## Pro-Lys

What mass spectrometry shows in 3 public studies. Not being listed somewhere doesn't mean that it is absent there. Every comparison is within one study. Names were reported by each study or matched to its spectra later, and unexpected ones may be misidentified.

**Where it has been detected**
  cultured cells (Eggerthella lenta)  1 study
  cultured cells (Fusobacterium nucleatum)  1 study
  jejunum lumen (Homo sapiens)  1 study
  cecal contents (Mus musculus)  1 study
  cecal contents (Mus musculus with Eggerthella lenta)  1 study
  large intestine contents (Mus musculus)  1 study
  large intestine contents (Mus musculus with Eggerthella lenta)  1 study
  small intestine contents (Mus musculus)  1 study
  small intestine contents (Mus musculus with Eggerthella lenta)  1 study

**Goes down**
  anaerobic liquid cultures of Fusobacterium nucleatum (cells and medium); 48 h vs 6 h of growth in Gifu medium: 1.7x (n=3)